# Sus scrofa ZC3H4 Zinc finger CCCH-type containing 4 [A0A5G2QQC3]

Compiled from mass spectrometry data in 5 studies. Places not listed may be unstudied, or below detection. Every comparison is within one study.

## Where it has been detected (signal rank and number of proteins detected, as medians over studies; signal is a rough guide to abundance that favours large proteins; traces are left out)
duodenum | #1600 of 3500 (1 study)
ileum | #1600 of 3300 (1 study)
distal colon | #1700 of 3200 (1 study)
endometrium | #3100 of 5100 (1 study)
anterior pituitary cells | #3700 of 6400 (1 study)
pancreas | #3600 of 6000 (1 study)
pancreatic ductal organoids | #4800 of 8300 (1 study)